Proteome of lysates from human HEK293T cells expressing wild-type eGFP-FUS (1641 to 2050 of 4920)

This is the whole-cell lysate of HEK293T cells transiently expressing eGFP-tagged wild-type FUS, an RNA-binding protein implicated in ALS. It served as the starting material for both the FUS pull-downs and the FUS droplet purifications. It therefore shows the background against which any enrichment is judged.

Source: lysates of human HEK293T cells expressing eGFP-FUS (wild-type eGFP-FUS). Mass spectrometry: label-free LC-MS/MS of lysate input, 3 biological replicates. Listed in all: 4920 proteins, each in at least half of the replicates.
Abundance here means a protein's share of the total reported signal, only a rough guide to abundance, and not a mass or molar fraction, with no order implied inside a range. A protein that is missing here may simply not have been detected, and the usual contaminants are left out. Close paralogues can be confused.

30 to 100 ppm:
gene	accession
AAGAB	Q6PD74
ABCD3	P28288
ABRACL	Q9P1F3
ACAA1	P09110
ACIN1	Q9UKV3
ACOT13	Q9NPJ3
ACTR10	Q9NZ32
ADISSP	Q9GZN8
ADPRS	Q9NX46
ALCAM	Q13740
ALDH16A1	Q8IZ83
ALDH1A2	O94788
ALDH1L2	Q3SY69
ALDH6A1	Q02252
ALG8	Q9BVK2
AMPD2	Q01433
ANKRD18A	Q8IVF6
ANKRD28	O15084
ANXA7	P20073
AP1M1	Q9BXS5
AP3M1	Q9Y2T2
APPL1	Q9UKG1
AQR	O60306
ARAP1	Q96P48
ARHGAP35	Q9NRY4
ARHGEF1	Q92888
ARHGEF12	Q9NZN5
ARL1	P40616
ARL2	P36404
ARPC1B	O15143
ARPC5L	Q9BPX5
ASMTL	O95671
ATAD3A	Q9NVI7
ATF7IP	Q6VMQ6
ATG2A	Q2TAZ0
ATG3	Q9NT62
ATG7	O95352
ATG9A	Q7Z3C6
ATL3	Q6DD88
ATP5MG	O75964
ATP5PD	O75947
ATP6V1C1	P21283
ATP6V1H	Q9UI12
ATPAF1	Q5TC12
BAG2	O95816
BCAT2	O15382
BROX	Q5VW32
BYSL	Q13895
CAB39	Q9Y376
CARHSP1	Q9Y2V2
CARMIL1	Q5VZK9
CASC3	O15234
CC2D1A	Q6P1N0
CCDC22	O60826
CCDC47	Q96A33
CCDC6	Q16204
CCNH	P51946
CD2AP	Q9Y5K6
CD81	P60033
CDC123	O75794
CDC42BPA	Q5VT25
CDK5	Q00535
CDK5RAP2	Q96SN8
CDS2	O95674
CERS2	Q96G23
CFAP298	P57076
CHTF18	Q8WVB6
CISD2	Q8N5K1
CLPB	Q9H078
CNN2	Q99439
COG1	Q8WTW3
COX4I1	P13073
COX5A	P20674
COX5B	P10606
CPNE1	Q99829
CPSF1	Q10570
CPSF3	Q9UKF6
CRK	P46108
CSNK1A1	P48729
CTPS2	Q9NRF8
CWF19L1	Q69YN2
CYFIP2	Q96F07
CZIB	Q9NWV4
DAP3	P51398
DBNL	Q9UJU6
DBR1	Q9UK59
DDAH1	O94760
DDX18	Q9NVP1
DDX42	Q86XP3
DECR1	Q16698
DERL1	Q9BUN8
DHCR24	Q15392
DHRS7	Q9Y394
DIP2B	Q9P265
DNAJC2	Q99543
DNPEP	Q9ULA0
DOCK11	Q5JSL3
DOHH	Q9BU89
DPH5	Q9H2P9
DPM1	O60762
DPP9	Q86TI2
DPY30	Q9C005
DPYSL5	Q9BPU6
DYNLT1	P63172
ECD	O95905
EFHD2	Q96C19
EHD1	Q9H4M9
EHD4	Q9H223
EIF2A	Q9BY44
EIF2B3	Q9NR50
EIF2B4	Q9UI10
EIF2D	P41214
ELOC	Q15369
ELOVL1	Q9BW60
ENOPH1	Q9UHY7
EP300	Q09472
EPB41L3	Q9Y2J2
ERLIN2	O94905
ESPL1	Q14674
EXOC7	Q9UPT5
EXOC8	Q8IYI6
FAHD2A/FAHD2B	Q96GK7
FAIM	Q9NVQ4
FAM98A	Q8NCA5
FKBP2	P26885
FOXK1	P85037
FYCO1	Q9BQS8
GABARAPL2	P60520
GAK	O14976
GAMT	Q14353
GCDH	Q92947
GCFC2	P16383
GCSH	P23434
GFUS	Q13630
GIPC1	O14908
GMDS	O60547
GMFB	P60983
GNAI3	P08754
GNE	Q9Y223
GNL3	Q9BVP2
GOLGA2	Q08379
GOLIM4	O00461
GOLPH3L	Q9H4A5
GORASP2	Q9H8Y8
GPN1	Q9HCN4
GPR89A/GPR89B	B7ZAQ6
GRIPAP1	Q4V328
GRWD1	Q9BQ67
GTF2F1	P35269
GTPBP4	Q9BZE4
GUK1	Q16774
HAUS6	Q7Z4H7
HAX1	O00165
HEBP1	Q9NRV9
HEXA	P06865
HIP1R	O75146
HLA-C	P10321
HNRNPA0	Q13151
HNRNPDL	O14979
HPF1	Q9NWY4
IFT27	Q9BW83
ILKAP	Q9H0C8
ILVBL	A1L0T0
IMPA1	P29218
INPPL1	O15357
INTS3	Q68E01
IRF2BP2	Q7Z5L9
ITGA2	P17301
IVD	P26440
IWS1	Q96ST2
JPT1	Q9UK76
KDELR1	P24390
KIF1B	O60333
KPNA3	O00505
KYAT3	Q6YP21
LACTB2	Q53H82
LAGE3	Q14657
LAMB1	P07942
LAMP1	P11279
LAMTOR3	Q9UHA4
LARP4B	Q92615
LASP1	Q14847
LMNB1	P20700
LNPEP	Q9UIQ6
LRPAP1	P30533
LSM12	Q3MHD2
LSM14A	Q8ND56
LSM6	P62312
LSM7	Q9UK45
LSM8	O95777
LYPLAL1	Q5VWZ2
LZTFL1	Q9NQ48
MAP4K4	O95819
MAPK14	Q16539
MED23	Q9ULK4
MGME1	Q9BQP7
MICALL1	Q8N3F8
MIPEP	Q99797
MOGS	Q13724
MOV10	Q9HCE1
MRE11	P49959
MRPL1	Q9BYD6
MRPL12	P52815
MRPL14	Q6P1L8
MRPS27	Q92552
MTMR1	Q13613
NAPA	P54920
NBEA	Q8NFP9
NCAPG2	Q86XI2
NDRG3	Q9UGV2
NDUFAB1	O14561
NDUFS1	P28331
NDUFS3	O75489
NELFA	Q9H3P2
NIPSNAP2	O75323
NIPSNAP3A	Q9UFN0
NIT1	Q86X76
NOB1	Q9ULX3
NOLC1	Q14978
NOSIP	Q9Y314
NPC2	P61916
NPLOC4	Q8TAT6
NPM3	O75607
NQO2	P16083
NRBP1	Q9UHY1
NTMT1	Q9BV86
NUB1	Q9Y5A7
NUBP2	Q9Y5Y2
NUCB1	Q02818
NUCB2	P80303
NUDT19	A8MXV4
NUDT9	Q9BW91
NUP107	P57740
NUP160	Q12769
NUP37	Q8NFH4
NUP43	Q8NFH3
NUP50	Q9UKX7
OCRL	Q01968
OPA1	O60313
OSTF1	Q92882
P3H1	Q32P28
P4HA1	P13674
PAFAH1B1	P43034
PBDC1	Q9BVG4
PBK	Q96KB5
PCNP	Q8WW12
PDAP1	Q13442
PDHX	O00330
PDPR	Q8NCN5
PEA15	Q15121
PEX19	P40855
PFDN1	O60925
PGRMC2	O15173
PHAX	Q9H814
PHKA1	P46020
PIP4K2C	Q8TBX8
PITHD1	Q9GZP4
PLCG2	P16885
PLPBP	O94903
PLXNA1	Q9UIW2
PM20D2	Q8IYS1
POFUT1	Q9H488
POLE3	Q9NRF9
POLR2C	P19387
POLR2E	P19388
POLR2H	P52434
POLR3E	Q9NVU0
POTEE	Q6S8J3
PPP1R14B	Q96C90
PPP1R8	Q12972
PPP3CA	Q08209
PPP4R1	Q8TF05
PRIM2	P49643
PRKAG1	P54619
PRPF6	O94906
PRPS2	P11908
PRRC1	Q96M27
PSIP1	O75475
PSMG3	Q9BT73
PSPH	P78330
PTGES2	Q9H7Z7
PTP4A2	Q12974
PTPN13	Q12923
PUF60	Q9UHX1
PWP1	Q13610
PYCR3	Q53H96
QKI	Q96PU8
RAB1A	P62820
RAB35	Q15286
RAB8A	P61006
RABGGTB	P53611
RALGAPA1	Q6GYQ0
RANBP9	Q96S59
RBM3	P98179
RBM39	Q14498
RBM4	Q9BWF3
RBX1	P62877
RDH11	Q8TC12
REEP5	Q00765
RELA	Q04206
REPS1	Q96D71
REXO2	Q9Y3B8
RFC2	P35250
RFC4	P35249
RFC5	P40937
RHEB	Q15382
RNASEH2A	O75792
RNASEH2B	Q5TBB1
RPE	Q96AT9
RPL39P5/RPL39	Q59GN2
RPP30	P78346
RPRD1B	Q9NQG5
RPTOR	Q8N122
RTN3	O95197
RWDD1	Q9H446
SAFB	Q15424
SARS2	Q9NP81
SDF2L1	Q9HCN8
SDF4	Q9BRK5
SEC61B	P60468
SETD1A	O15047
SETDB1	Q15047
SF3B4	Q15427
SF3B6	Q9Y3B4
SH3PXD2B	A1X283
SIGMAR1	Q99720
SIRT1	Q96EB6
SKIC8	Q9GZS3
SLC25A13	Q9UJS0
SLC35B1	P78383
SLC35B4	Q969S0
SMARCA4	P51532
SNRPB2	P08579
SNRPG/SNRPGP15	P62308
SNU13	P55769
SPCS1	Q9Y6A9
SPTBN2	O15020
SRBD1	Q8N5C6
SRGAP2	O75044
SRI	P30626
SRP19	P09132
SRPK1	Q96SB4
SRSF1	Q07955
STK10	O94804
SUPV3L1	Q8IYB8
SWAP70	Q9UH65
TBRG4	Q969Z0
TCF25	Q9BQ70
TES	Q9UGI8
TFIP11	Q9UBB9
THUMPD3	Q9BV44
TIMM13	Q9Y5L4
TJP2	Q9UDY2
TK1	P04183
TKFC	Q3LXA3
TLN2	Q9Y4G6
TM9SF2	Q99805
TM9SF3	Q9HD45
TM9SF4	Q92544
TMED2	Q15363
TMED5	Q9Y3A6
TMEM109	Q9BVC6
TMEM161A	Q9NX61
TMX2	Q9Y320
TNPO2	O14787
TOMM40	O96008
TOP1	P11387
TPD52	P55327
TPRKB	Q9Y3C4
TRAPPC3	O43617
TRIO	O75962
TRUB1	Q8WWH5
TTC38	Q5R3I4
TTI1	O43156
TTN	Q8WZ42
TUBB4A	P04350
TXN2	Q99757
UBA5	Q9GZZ9
UBE2E2	Q96LR5
UBFD1	O14562
UBQLN2	Q9UHD9
UBQLN4	Q9NRR5
UFD1	Q92890
UGP2	Q16851
UQCRFS1/UQCRFS1P1	P47985
USP40	Q9NVE5
VAC14	Q08AM6
VAPA	Q9P0L0
VAPB	O95292
VCPIP1	Q96JH7
VPS25	Q9BRG1
VPS29	Q9UBQ0
VPS35L	Q7Z3J2
WBP2	Q969T9
WDR26	Q9H7D7
WDR62	O43379
WDR81	Q562E7
WNK2	Q9Y3S1
WRNIP1	Q96S55
XRN1	Q8IZH2
YARS2	Q9Y2Z4
YLPM1	P49750
ZC3H15	Q8WU90
ZC3HAV1L	Q96H79
ZFR	Q96KR1
ZMPSTE24	O75844
ZNF703	Q9H7S9
ZNHIT2	Q9UHR6
ZPR1	O75312
ZRANB2	O95218